LOC100499948 – Ribosomal protein/NADH dehydrogenase domain-containing protein in Glycine max

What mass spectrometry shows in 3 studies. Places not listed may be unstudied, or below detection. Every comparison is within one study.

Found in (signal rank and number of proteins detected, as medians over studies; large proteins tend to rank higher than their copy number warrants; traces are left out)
• root [rank 750 of 5500 (1 study)]
• radicle [rank 1200 of 3100 (1 study)]
• leaf [rank 1800 of 7200 (1 study)]

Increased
• 50 mM CaCl2 vs water, in radicles of germinating soybean seeds: 1.8x (n=3)